Title: Mus musculus Slc45a1 – Proton-associated sugar transporter A [Q8BIV7]

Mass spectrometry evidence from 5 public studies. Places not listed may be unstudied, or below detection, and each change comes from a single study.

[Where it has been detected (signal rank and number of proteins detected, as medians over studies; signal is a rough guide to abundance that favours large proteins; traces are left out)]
• hippocampus: #4100 of 6800 (1 study)
• cortex: #4500 of 6700 (1 study)
• brain: #6000 of 9700 (2 studies, 5200 to 6800)

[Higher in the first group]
• CMTR1 conditional knockout (Emx1-Cre) vs wild type — hippocampus of 10-week-old male mice — 1.3-fold (n=4)

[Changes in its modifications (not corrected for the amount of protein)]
• S442 phosphorylation (Q8BIV7): TrkC D240A;D242A knock-in vs wild type — cortex of 4-6 week-old mice — 1.4-fold higher (n=4)